**Mitochondrial inner membrane m-AAA protease component YTA10 (AFG3) in Saccharomyces cerevisiae**

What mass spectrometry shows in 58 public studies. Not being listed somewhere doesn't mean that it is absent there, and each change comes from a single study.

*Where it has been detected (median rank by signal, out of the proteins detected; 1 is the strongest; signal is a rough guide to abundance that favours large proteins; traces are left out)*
cultured cells	no. 1600 of 3600 (49 studies, middle half 1400 to 1800)
meiotic cells	no. 1700 of 2600 (1 study)
colonies	no. 1700 of 2500 (1 study)

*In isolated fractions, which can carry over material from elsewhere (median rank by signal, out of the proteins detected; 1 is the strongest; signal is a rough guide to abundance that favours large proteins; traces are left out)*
cultured cells, mitochondria	no. 350 of 2700 (6 studies, 120 to 530)
cultured cells, vacuolar membrane	no. 350 of 2600 (1 study)
cultured cells, ER membranes, Rtn1 immunoisolation	no. 410 of 2300 (1 study)
cultured cells, ER membranes, Elo3 immunoisolation	no. 400 of 2100 (1 study)
cultured cells, 3,000 g pellet	no. 610 of 3900 (1 study)
cultured cells, nucleus	no. 620 of 3400 (1 study)
cultured cells, carbonate-washed membranes	no. 660 of 2900 (1 study)
cultured cells, 1,000 g pellet	no. 770 of 3900 (1 study)

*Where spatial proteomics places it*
mitochondrion	yeast cells

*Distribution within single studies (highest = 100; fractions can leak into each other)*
fractions of cultured cells: carbonate-washed membranes 100, ER membranes, Rtn1 immunoisolation 65, crude membranes 45, whole 31
fractions of cultured cells: 3,000 g pellet 100, 1,000 g pellet 76, 6,000 g pellet 23, 24,000 g pellet 1, down to 12,000 g pellet 1

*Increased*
nitrogen limitation (C/N 50) vs carbon limitation — Saccharomyces cerevisiae chemostat cultures at dilution rate 0.2 per hour — 1.6-fold (n=2)
ethanol vs glucose as carbon source, wild type — Saccharomyces cerevisiae cells — 3.6-fold (n=4)

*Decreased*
ups1Δ vs wild type — Saccharomyces cerevisiae cells grown in synthetic complete glucose medium — 1.6-fold (n=4)
37 °C vs 23 °C in wild type — mitochondria isolated from Saccharomyces cerevisiae YPH499 cells — 1.7-fold (n=4)
strain YSy764 vs wild-type BY4741, both in SC medium — Saccharomyces cerevisiae cells — 1.7-fold (n=3)
strain YSy764 vs wild-type BY4741, both in SCG medium — Saccharomyces cerevisiae cells — 1.8-fold (n=3)

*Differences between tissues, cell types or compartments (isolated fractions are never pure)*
pellet vs supernatant fraction, unstressed — high-speed sedimentation fractions of cross-linked lysate of Saccharomyces cerevisiae cells expressing Myc-tagged Tpk3 — 6.9-fold higher (n=3)
Elo3-isolated ER membranes vs whole cell lysate — Saccharomyces cerevisiae cells expressing Elo3 bait grown in SCD complete medium — 5.1-fold higher (n=3)
Rtn1-isolated ER membranes vs whole cell lysate — Saccharomyces cerevisiae cells expressing Rtn1 bait grown in SCD complete medium — 4.9-fold higher (n=3)